**Homo sapiens Catechol O-methyltransferase (A0A140VJG8)**

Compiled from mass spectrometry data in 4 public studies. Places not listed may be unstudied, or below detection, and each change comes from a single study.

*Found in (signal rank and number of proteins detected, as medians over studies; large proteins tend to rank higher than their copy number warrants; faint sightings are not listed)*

• hTERT-BJ-5ta fibroblasts  no. 180 of 2300 (1 study)
• coronary artery smooth muscle cells  no. 830 of 3600 (2 studies, 680 to 970)
• T24 cells  no. 1600 of 5700 (1 study)